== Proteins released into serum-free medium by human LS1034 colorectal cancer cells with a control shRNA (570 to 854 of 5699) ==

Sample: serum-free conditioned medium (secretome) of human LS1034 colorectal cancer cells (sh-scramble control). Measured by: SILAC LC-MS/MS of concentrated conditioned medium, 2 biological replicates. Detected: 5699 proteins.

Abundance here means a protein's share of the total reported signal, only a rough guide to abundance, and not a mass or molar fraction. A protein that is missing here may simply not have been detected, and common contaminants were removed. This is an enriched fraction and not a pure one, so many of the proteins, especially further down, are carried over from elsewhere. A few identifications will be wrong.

- LACTB2 Endoribonuclease LACTB2	260 ppm, usual location: mitochondrion
- FAM3C Protein FAM3C	260 ppm, usual location: secreted and cytoplasmic vesicle
- RBBP9 Serine hydrolase RBBP9	260 ppm
- RANBP1 Ran-specific GTPase-activating protein	260 ppm
- CD81 CD81 antigen	260 ppm, usual location: cell membrane and basolateral cell membrane
- TKFC Triokinase/FMN cyclase	260 ppm
- ALDH9A1 4-trimethylaminobutyraldehyde dehydrogenase	260 ppm, usual location: cytoplasm and cytosol
- S100A10 Protein S100-A10	260 ppm
- DEFB1 Beta-defensin 1	260 ppm, usual location: secreted and membrane
- NQO2 Ribosyldihydronicotinamide dehydrogenase [quinone]	260 ppm, usual location: cytoplasm
- CCDC25 Coiled-coil domain-containing protein 25	260 ppm, usual location: cell membrane and endomembrane system
- SF3B3 Splicing factor 3B subunit 3	260 ppm, usual location: nucleus
- CPPED1 Serine/threonine-protein phosphatase CPPED1	250 ppm, usual location: cytoplasm
- ADISSP Adipose-secreted signaling protein	250 ppm, usual location: secreted
- MAGOH/MAGOHB Protein mago nashi homolog	250 ppm, usual location: nucleus and cytoplasm
- RBM3 RNA-binding protein 3	250 ppm, usual location: nucleus and cytoplasm
- MAN2A1 Alpha-mannosidase 2	250 ppm, usual location: Golgi
- KHK Ketohexokinase	250 ppm
- BTF3 Transcription factor BTF3	250 ppm, usual location: cytoplasm and nucleus
- JAG1 Protein jagged-1	250 ppm, usual location: membrane and cell membrane
- PLPBP Pyridoxal phosphate homeostasis protein	250 ppm
- RUVBL1 RuvB-like 1	250 ppm, usual location: nucleus and nucleoplasm
- NT5DC1 5'-nucleotidase domain-containing protein 1	250 ppm
- TJP2 Tight junction protein 2	250 ppm, usual location: cell junction and adherens junction
- EWSR1 RNA-binding protein EWS	250 ppm, usual location: nucleus and cytoplasm
- NUDC Nuclear migration protein nudC	250 ppm, usual location: cytoplasm and cytoskeleton
- IGFBP4 Insulin-like growth factor-binding protein 4	250 ppm, usual location: secreted
- DPP7 Dipeptidyl peptidase 2	250 ppm, usual location: lysosome and cytoplasmic vesicle
- PTPA Serine/threonine-protein phosphatase 2A activator	240 ppm, usual location: cytoplasm and nucleus
- USP7 Ubiquitin carboxyl-terminal hydrolase 7	240 ppm, usual location: nucleus and cytoplasm
- BUB3 Mitotic checkpoint protein BUB3	240 ppm, usual location: nucleus and chromosome
- GARS1 Glycine--tRNA ligase	240 ppm, usual location: cytoplasm and cell projection
- GSPT1 Eukaryotic peptide chain release factor GTP-binding subunit ERF3A	240 ppm
- USP5 Ubiquitin carboxyl-terminal hydrolase 5	240 ppm, usual location: cytoplasm and stress granule
- CCT6A T-complex protein 1 subunit zeta	240 ppm, usual location: cytoplasm
- IGSF8 Immunoglobulin superfamily member 8	240 ppm, usual location: cell membrane
- PRAP1 Proline-rich acidic protein 1	240 ppm, usual location: secreted and endoplasmic reticulum
- IMPDH2 Inosine-5'-monophosphate dehydrogenase 2	240 ppm, usual location: cytoplasm and nucleus
- HSP90B1 Endoplasmin	240 ppm, usual location: endoplasmic reticulum and sarcoplasmic reticulum lumen
- OSTF1 Osteoclast-stimulating factor 1	240 ppm, usual location: cytoplasm
- SRSF2 Serine/arginine-rich splicing factor 2	240 ppm, usual location: nucleus and nucleoplasm
- GDF15 Growth/differentiation factor 15	240 ppm, usual location: secreted
- NECTIN2 Nectin-2	240 ppm, usual location: cell membrane
- CUL3 Cullin-3	240 ppm, usual location: nucleus and Golgi
- SUMO2 Small ubiquitin-related modifier 2	240 ppm, usual location: nucleus and pml body
- EIF4G1 Eukaryotic translation initiation factor 4 gamma 1	240 ppm, usual location: cytoplasm and nucleus
- ENO2 Gamma-enolase	240 ppm, usual location: cytoplasm and cell membrane
- ADGRG1 Adhesion G-protein coupled receptor G1	240 ppm, usual location: cell membrane and secreted
- LAMB2 Laminin subunit beta-2	240 ppm, usual location: secreted and extracellular space
- NCR3LG1 Natural cytotoxicity triggering receptor 3 ligand 1	230 ppm, usual location: cell membrane
- ZG16B Pancreatic adenocarcinoma up-regulated factor	230 ppm, usual location: secreted and cytoplasm
- EIF3A Eukaryotic translation initiation factor 3 subunit A	230 ppm, usual location: cytoplasm
- LRRC59 Leucine-rich repeat-containing protein 59	230 ppm, usual location: microsome membrane and endoplasmic reticulum
- PREP Prolyl endopeptidase	230 ppm, usual location: cytoplasm
- FCGBP IgGFc-binding protein	230 ppm, usual location: secreted
- SAE1 SUMO-activating enzyme subunit 1	230 ppm, usual location: nucleus
- VBP1 Prefoldin subunit 3	230 ppm, usual location: cytoplasm and nucleus
- EFNA1 Ephrin-A1	230 ppm, usual location: cell membrane and secreted
- CDV3 Protein CDV3 homolog	230 ppm, usual location: cytoplasm
- IDE Insulin-degrading enzyme	230 ppm, usual location: cytoplasm and cytosol
- IDI1 Isopentenyl-diphosphate Delta-isomerase 1	230 ppm, usual location: peroxisome
- TMOD3 Tropomodulin-3	230 ppm, usual location: cytoplasm and cytoskeleton
- AGO2 Protein argonaute-2	230 ppm, usual location: cytoplasm and p-body
- NIBAN2 Protein Niban 2	230 ppm, usual location: cytoplasm and cytosol
- RPS21 Small ribosomal subunit protein eS21	230 ppm, usual location: cytoplasm and cytosol
- B3GNT2 N-acetyllactosaminide beta-1,3-N-acetylglucosaminyltransferase 2	230 ppm, usual location: Golgi
- CCT3 T-complex protein 1 subunit gamma	230 ppm, usual location: cytoplasm
- NANS N-acetylneuraminate-9-phosphate synthase	220 ppm
- PROSER2 Proline and serine-rich protein 2	220 ppm
- PRKCSH Glucosidase 2 subunit beta	220 ppm, usual location: endoplasmic reticulum
- PHPT1 14 kDa phosphohistidine phosphatase	220 ppm, usual location: cytoplasm
- NARS1 Asparagine--tRNA ligase, cytoplasmic	220 ppm, usual location: cytoplasm
- RAB1A Ras-related protein Rab-1A	220 ppm, usual location: Golgi and endoplasmic reticulum
- ACE Angiotensin-converting enzyme	220 ppm, usual location: cell membrane and cytoplasm
- DHX9 ATP-dependent RNA helicase A	220 ppm, usual location: nucleus and nucleoplasm
- TAF15 TATA-binding protein-associated factor 2N	220 ppm, usual location: nucleus and cytoplasm
- SLPI Antileukoproteinase	220 ppm, usual location: secreted
- CKAP5 Cytoskeleton-associated protein 5	220 ppm, usual location: cytoplasm and cytoskeleton
- BPNT1 3'(2'),5'-bisphosphate nucleotidase 1	220 ppm
- LSM3 U6 snRNA-associated Sm-like protein LSm3	220 ppm, usual location: nucleus
- UBQLN1 Ubiquilin-1	220 ppm, usual location: cytoplasm and nucleus
- SHMT1 Serine hydroxymethyltransferase, cytosolic	220 ppm, usual location: cytoplasm
- SEMA4B Semaphorin-4B	220 ppm, usual location: membrane
- SKP1 S-phase kinase-associated protein 1	220 ppm
- TFG Protein TFG	220 ppm, usual location: endoplasmic reticulum
- HMOX2 Heme oxygenase 2	210 ppm, usual location: microsome membrane and endoplasmic reticulum
- EIF4E Eukaryotic translation initiation factor 4E	210 ppm, usual location: cytoplasm and p-body
- NRDC Nardilysin	210 ppm, usual location: mitochondrion and cell projection
- RPL5 Large ribosomal subunit protein uL18	210 ppm, usual location: cytoplasm and nucleus
- PLIN3 Perilipin-3	210 ppm, usual location: lipid droplet and endosome membrane
- GFUS GDP-L-fucose synthase	210 ppm
- COPS4 COP9 signalosome complex subunit 4	210 ppm, usual location: cytoplasm and nucleus
- LONP1 Lon protease homolog, mitochondrial	210 ppm, usual location: mitochondrion
- PUF60 Poly(U)-binding-splicing factor PUF60	210 ppm, usual location: nucleus
- DDX6 Probable ATP-dependent RNA helicase DDX6	210 ppm, usual location: cytoplasm and p-body
- FAH Fumarylacetoacetase	210 ppm
- WARS1 Tryptophan--tRNA ligase, cytoplasmic	210 ppm, usual location: cytoplasm
- SNX12 Sorting nexin-12	210 ppm, usual location: membrane
- SEPTIN11 Septin-11	210 ppm, usual location: cytoplasm and cytoskeleton
- XPO1 Exportin-1	210 ppm, usual location: cytoplasm and nucleus
- SF3B1 Splicing factor 3B subunit 1	210 ppm, usual location: nucleus
- DYNLL2/DYNLL1 Dynein light chain 2, cytoplasmic	210 ppm, usual location: cytoplasm and cytoskeleton
- ALDOC Fructose-bisphosphate aldolase C	210 ppm
- NAPRT Nicotinate phosphoribosyltransferase	210 ppm, usual location: cytoplasm and cytosol
- CNTN1 Contactin-1	210 ppm, usual location: cell membrane
- EIF5B Eukaryotic translation initiation factor 5B	210 ppm, usual location: cytoplasm
- XRCC5 X-ray repair cross-complementing protein 5	210 ppm, usual location: nucleus and nucleolus
- SEC23B Protein transport protein Sec23B	210 ppm, usual location: cytoplasmic vesicle and copii-coated vesicle membrane
- RARS1 Arginine--tRNA ligase, cytoplasmic	200 ppm, usual location: cytoplasm and cytosol
- SRP14 Signal recognition particle 14 kDa protein	200 ppm, usual location: cytoplasm
- ITGB4 Integrin beta-4	200 ppm, usual location: cell membrane and cell junction
- PFDN6 Prefoldin subunit 6	200 ppm
- CIRBP Cold-inducible RNA-binding protein	200 ppm, usual location: nucleus and nucleoplasm
- EIF3I Eukaryotic translation initiation factor 3 subunit I	200 ppm, usual location: cytoplasm
- CBR1 Carbonyl reductase [NADPH] 1	200 ppm, usual location: cytoplasm
- GMPR2 GMP reductase 2	200 ppm
- MCM6 DNA replication licensing factor MCM6	200 ppm, usual location: nucleus and chromosome
- EPDR1 Mammalian ependymin-related protein 1	200 ppm, usual location: lysosome and secreted
- TUBAL3 Tubulin alpha chain-like 3	200 ppm, usual location: cytoplasm and cytoskeleton
- IMUP Immortalization up-regulated protein	200 ppm, usual location: nucleus
- TINAGL1 Tubulointerstitial nephritis antigen-like	200 ppm, usual location: secreted
- SLC12A2 Solute carrier family 12 member 2	200 ppm, usual location: basolateral cell membrane
- NOMO2/NOMO1/NOMO3 BOS complex subunit NOMO2	200 ppm, usual location: endoplasmic reticulum
- EFHD2 EF-hand domain-containing protein D2	200 ppm, usual location: membrane raft
- EIF3J Eukaryotic translation initiation factor 3 subunit J	200 ppm, usual location: cytoplasm
- TPD52L2 Tumor protein D54	200 ppm
- PSMD6 26S proteasome non-ATPase regulatory subunit 6	200 ppm
- CTNNA1 Catenin alpha-1	200 ppm, usual location: cytoplasm and cytoskeleton
- GLRX Glutaredoxin-1	200 ppm, usual location: cytoplasm
- CFB Complement factor B	190 ppm, usual location: secreted and cell surface
- RANBP3 Ran-binding protein 3	190 ppm, usual location: cytoplasm and nucleus
- ABRACL Costars family protein ABRACL	190 ppm
- ELOC Elongin-C	190 ppm, usual location: nucleus
- SDC4 Syndecan-4	190 ppm, usual location: membrane and secreted
- MUC13 Mucin-13	190 ppm, usual location: cell membrane and apical cell membrane
- MINPP1 Multiple inositol polyphosphate phosphatase 1	190 ppm, usual location: endoplasmic reticulum and secreted
- COPB1 Coatomer subunit beta	190 ppm, usual location: cytoplasm and Golgi
- S100A13 Protein S100-A13	190 ppm, usual location: cytoplasm and secreted
- XRN2 5'-3' exoribonuclease 2	190 ppm, usual location: nucleus and nucleolus
- SCRN2 Secernin-2	190 ppm
- PPP2CB Serine/threonine-protein phosphatase 2A catalytic subunit beta isoform	190 ppm, usual location: cytoplasm and nucleus
- VPS28 Vacuolar protein sorting-associated protein 28 homolog	190 ppm, usual location: cell membrane and late endosome membrane
- SUB1 Activated RNA polymerase II transcriptional coactivator p15	190 ppm, usual location: nucleus
- GZMB Granzyme B	190 ppm, usual location: secreted and cytolytic granule
- SRRM2 Serine/arginine repetitive matrix protein 2	190 ppm, usual location: nucleus
- SEPTIN7 Septin-7	190 ppm, usual location: cytoplasm and chromosome
- CCT4 T-complex protein 1 subunit delta	190 ppm, usual location: cytoplasm and melanosome
- NAGA Alpha-N-acetylgalactosaminidase	190 ppm, usual location: lysosome
- GYG1 Glycogenin-1	190 ppm, usual location: cytoplasm and nucleus
- NAGLU Alpha-N-acetylglucosaminidase	190 ppm, usual location: lysosome
- VAPA Vesicle-associated membrane protein-associated protein A	190 ppm, usual location: endoplasmic reticulum and cell membrane
- METRNL Meteorin-like protein	190 ppm, usual location: secreted
- PGM1 Phosphoglucomutase-1	180 ppm, usual location: cytoplasm
- MST1/MST1L Hepatocyte growth factor-like protein	180 ppm, usual location: secreted
- PSME3 Proteasome activator complex subunit 3	180 ppm, usual location: nucleus and cytoplasm
- NECTIN1 Nectin-1	180 ppm, usual location: cell membrane and cell junction
- PFDN1 Prefoldin subunit 1	180 ppm
- LARP1 La-related protein 1	180 ppm, usual location: cytoplasm and cytoplasmic granule
- PTS 6-pyruvoyl tetrahydrobiopterin synthase	180 ppm
- SF3B2 Splicing factor 3B subunit 2	180 ppm, usual location: nucleus
- EIF5 Eukaryotic translation initiation factor 5	180 ppm, usual location: cytoplasm
- CCL15 C-C motif chemokine 15	180 ppm, usual location: secreted
- AGL Glycogen debranching enzyme	180 ppm, usual location: cytoplasm
- ZNF207 BUB3-interacting and GLEBS motif-containing protein ZNF207	180 ppm, usual location: nucleus and chromosome
- YWHAH 14-3-3 protein eta	180 ppm
- EPS8L3 Epidermal growth factor receptor kinase substrate 8-like protein 3	180 ppm, usual location: cytoplasm
- SPINT2 Kunitz-type protease inhibitor 2	180 ppm, usual location: cell membrane and cytoplasm
- C11orf54 Ester hydrolase C11orf54	180 ppm, usual location: nucleus and cytoplasm
- RPE Ribulose-phosphate 3-epimerase	180 ppm
- CGREF1 Cell growth regulator with EF hand domain protein 1	180 ppm, usual location: secreted
- SUPT5H Transcription elongation factor SPT5	180 ppm, usual location: nucleus
- GM2A Ganglioside GM2 activator	180 ppm, usual location: lysosome
- EML4 Echinoderm microtubule-associated protein-like 4	180 ppm, usual location: cytoplasm and cytoskeleton
- LRP1 Prolow-density lipoprotein receptor-related protein 1	180 ppm, usual location: cell membrane and membrane
- SRSF1 Serine/arginine-rich splicing factor 1	180 ppm, usual location: cytoplasm and nucleus
- AGR2 Anterior gradient protein 2 homolog	180 ppm, usual location: secreted and endoplasmic reticulum
- HMGB3 High mobility group protein B3	180 ppm, usual location: nucleus and chromosome
- LIN7C Protein lin-7 homolog C	180 ppm, usual location: cell membrane and basolateral cell membrane
- FGFRL1 Fibroblast growth factor receptor-like 1	180 ppm, usual location: membrane
- EIF3B Eukaryotic translation initiation factor 3 subunit B	180 ppm, usual location: cytoplasm and stress granule
- SNRPB/SNRPN Small nuclear ribonucleoprotein-associated proteins B and B'	180 ppm, usual location: cytoplasm and cytosol
- EIF2S3/EIF2S3B Eukaryotic translation initiation factor 2 subunit 3	180 ppm, usual location: cytoplasm and cytosol
- CSRP1 Cysteine and glycine-rich protein 1	180 ppm, usual location: nucleus
- ERP29 Endoplasmic reticulum resident protein 29	180 ppm, usual location: endoplasmic reticulum and melanosome
- RECQL ATP-dependent DNA helicase Q1	170 ppm, usual location: nucleus
- GBE1 1,4-alpha-glucan-branching enzyme	170 ppm
- PPIL1 Peptidyl-prolyl cis-trans isomerase-like 1	170 ppm, usual location: nucleus
- KIAA0232 Uncharacterized protein KIAA0232	170 ppm
- MEP1A Meprin A subunit alpha	170 ppm, usual location: membrane
- CSE1L Exportin-2	170 ppm, usual location: cytoplasm and nucleus
- PSPH Phosphoserine phosphatase	170 ppm, usual location: cytoplasm and cytosol
- PRSS8 Prostasin	170 ppm, usual location: cell membrane and secreted
- IPO7 Importin-7	170 ppm, usual location: cytoplasm and nucleus
- RPS3 Small ribosomal subunit protein uS3	170 ppm, usual location: cytoplasm and nucleus
- FUBP1 Far upstream element-binding protein 1	170 ppm, usual location: nucleus
- IMPA1 Inositol monophosphatase 1	170 ppm, usual location: cytoplasm
- MAD2L1 Mitotic spindle assembly checkpoint protein MAD2A	170 ppm, usual location: nucleus and chromosome
- CSDE1 Cold shock domain-containing protein E1	170 ppm, usual location: cytoplasm and stress granule
- POLR2H DNA-directed RNA polymerases I, II, and III subunit RPABC3	170 ppm, usual location: nucleus and nucleolus
- GCHFR GTP cyclohydrolase 1 feedback regulatory protein	170 ppm, usual location: nucleus and cytoplasm
- CARS1 Cysteine--tRNA ligase, cytoplasmic	170 ppm, usual location: cytoplasm
- SLC39A10 Zinc transporter ZIP10	170 ppm, usual location: cell membrane and apical cell membrane
- MBTPS1 Membrane-bound transcription factor site-1 protease	170 ppm, usual location: endoplasmic reticulum and Golgi
- OPLAH 5-oxoprolinase	170 ppm, usual location: cytoplasm and cytosol
- DYNC1H1 Cytoplasmic dynein 1 heavy chain 1	170 ppm, usual location: cytoplasm and cytoskeleton
- EPRS1 Bifunctional glutamate/proline--tRNA ligase	170 ppm, usual location: cytoplasm and cytosol
- PTGR1 Prostaglandin reductase 1	170 ppm, usual location: cytoplasm
- PRPF19 Pre-mRNA-processing factor 19	170 ppm, usual location: nucleus and nucleoplasm
- NPEPL1 Probable aminopeptidase NPEPL1	170 ppm
- NUDT9 ADP-ribose pyrophosphatase, mitochondrial	170 ppm, usual location: mitochondrion
- JPT1 Jupiter microtubule associated homolog 1	170 ppm, usual location: nucleus and cytoplasm
- SNRNP200 U5 small nuclear ribonucleoprotein 200 kDa helicase	160 ppm, usual location: nucleus
- ST13/ST13P5/ST13P4 Hsc70-interacting protein	160 ppm, usual location: cytoplasm
- CTBS Di-N-acetylchitobiase	160 ppm, usual location: lysosome
- PYGB Glycogen phosphorylase, brain form	160 ppm
- ZPR1 Zinc finger protein ZPR1	160 ppm, usual location: nucleus and nucleolus
- CRK Adapter molecule crk	160 ppm, usual location: cytoplasm and cell membrane
- MANF Mesencephalic astrocyte-derived neurotrophic factor	160 ppm, usual location: secreted and endoplasmic reticulum
- PRDX3 Thioredoxin-dependent peroxide reductase, mitochondrial	160 ppm, usual location: mitochondrion and cytoplasm
- PRDM10 PR domain zinc finger protein 10	160 ppm, usual location: nucleus
- GALNT10 Polypeptide N-acetylgalactosaminyltransferase 10	160 ppm, usual location: Golgi
- RNASE4 Ribonuclease 4	160 ppm, usual location: secreted
- IGFBP2 Insulin-like growth factor-binding protein 2	160 ppm, usual location: secreted
- SERBP1 SERPINE1 mRNA-binding protein 1	160 ppm, usual location: cytoplasm and nucleus
- SND1 Staphylococcal nuclease domain-containing protein 1	160 ppm, usual location: cytoplasm and nucleus
- FABP6 Gastrotropin	160 ppm, usual location: cytoplasm and membrane
- SEPTIN9 Septin-9	160 ppm, usual location: cytoplasm and cytoskeleton
- COPB2 Coatomer subunit beta'	160 ppm, usual location: cytoplasm and cytosol
- PRSS22 Brain-specific serine protease 4	160 ppm, usual location: secreted
- PPL Periplakin	160 ppm, usual location: cell junction and desmosome
- MPI Mannose-6-phosphate isomerase	160 ppm, usual location: cytoplasm
- PLXNB2 Plexin-B2	160 ppm, usual location: cell membrane
- SMPDL3A Cyclic GMP-AMP phosphodiesterase SMPDL3A	160 ppm, usual location: secreted
- MACF1 Microtubule actin crosslinking factor 1	160 ppm
- ADK Adenosine kinase	160 ppm, usual location: nucleus and cytoplasm
- CAD Multifunctional protein CAD	160 ppm, usual location: cytoplasm and nucleus
- DCTN2 Dynactin subunit 2	150 ppm, usual location: cytoplasm and cytoskeleton
- ERVMER34-1 Endogenous retroviral envelope protein HEMO	150 ppm, usual location: cell membrane and secreted
- PRCP Lysosomal Pro-X carboxypeptidase	150 ppm, usual location: lysosome
- QARS1 Glutamine--tRNA ligase	150 ppm, usual location: cytoplasm and cytosol
- RAB2A Ras-related protein Rab-2A	150 ppm, usual location: endoplasmic reticulum and melanosome
- TXNDC12 Thioredoxin domain-containing protein 12	150 ppm, usual location: endoplasmic reticulum
- MYL12A/MYL12B/MYL9 Myosin regulatory light chain 12A	150 ppm
- DDC Aromatic-L-amino-acid decarboxylase	150 ppm
- ALDH1A1 Aldehyde dehydrogenase 1A1	150 ppm, usual location: cytoplasm and cytosol
- COPS5 COP9 signalosome complex subunit 5	150 ppm, usual location: cytoplasm and cytosol
- RPLP0 Large ribosomal subunit protein uL10	150 ppm, usual location: nucleus and cytoplasm
- LSM8 U6 snRNA-associated Sm-like protein LSm8	150 ppm, usual location: nucleus
- EPHB3 Ephrin type-B receptor 3	150 ppm, usual location: cell membrane and cell projection
- B4GALT1 Beta-1,4-galactosyltransferase 1	150 ppm, usual location: Golgi and cell membrane
- L1CAM Neural cell adhesion molecule L1	150 ppm, usual location: cell membrane and cell projection
- CD99 CD99 antigen	150 ppm, usual location: membrane
- IGFBP6 Insulin-like growth factor-binding protein 6	150 ppm, usual location: secreted
- SSRP1 FACT complex subunit SSRP1	150 ppm, usual location: nucleus and nucleolus
- ATP6V1B2 V-type proton ATPase subunit B, brain isoform	150 ppm, usual location: apical cell membrane and melanosome
- CFL2 Cofilin-2	150 ppm, usual location: nucleus and cytoplasm
- LNPEP Leucyl-cystinyl aminopeptidase	150 ppm, usual location: cell membrane and secreted
- SRP9 Signal recognition particle 9 kDa protein	150 ppm, usual location: cytoplasm
- PPIL3 Peptidyl-prolyl cis-trans isomerase-like 3	150 ppm
- MAN2B1 Lysosomal alpha-mannosidase	150 ppm, usual location: lysosome
- EIF4B Eukaryotic translation initiation factor 4B	150 ppm
- UFC1 Ubiquitin-fold modifier-conjugating enzyme 1	150 ppm
- NAP1L1 Nucleosome assembly protein 1-like 1	150 ppm, usual location: nucleus and melanosome
- ABCE1 ATP-binding cassette sub-family E member 1	150 ppm, usual location: cytoplasm and mitochondrion
- ENOPH1 Enolase-phosphatase E1	150 ppm, usual location: cytoplasm and nucleus
- GALNS N-acetylgalactosamine-6-sulfatase	150 ppm, usual location: lysosome
- GLG1 Golgi apparatus protein 1	150 ppm, usual location: Golgi and cytoplasm
- TATDN1 Deoxyribonuclease TATDN1	150 ppm, usual location: nucleus
- DHX15 ATP-dependent RNA helicase DHX15	150 ppm, usual location: nucleus and nucleolus
- PPP5C Serine/threonine-protein phosphatase 5	150 ppm, usual location: nucleus and cytoplasm
- RAB6A/RAB6B Ras-related protein Rab-6A	150 ppm, usual location: Golgi and cytoplasmic vesicle
- SPINK1 Serine protease inhibitor Kazal-type 1	150 ppm, usual location: secreted
- PPM1G Protein phosphatase 1G	150 ppm, usual location: cytoplasm and membrane
- CLIP1 CAP-Gly domain-containing linker protein 1	150 ppm, usual location: cytoplasm and cytoskeleton
- ACP1 Low molecular weight phosphotyrosine protein phosphatase	150 ppm, usual location: cytoplasm
- PPAT Amidophosphoribosyltransferase	150 ppm
- KLK10 Kallikrein-10	140 ppm, usual location: secreted
- STX7 Syntaxin-7	140 ppm, usual location: early endosome membrane
- ADI1 Acireductone dioxygenase	140 ppm, usual location: cytoplasm and nucleus
- DCTD Deoxycytidylate deaminase	140 ppm
- CD59 CD59 glycoprotein	140 ppm, usual location: cell membrane and secreted
- G6PD Glucose-6-phosphate 1-dehydrogenase	140 ppm, usual location: cytoplasm and cytosol
- RAB5C Ras-related protein Rab-5C	140 ppm, usual location: cell membrane and early endosome membrane
- CHMP4B Charged multivesicular body protein 4b	140 ppm, usual location: cytoplasm and cytosol
- LY75 Lymphocyte antigen 75	140 ppm, usual location: membrane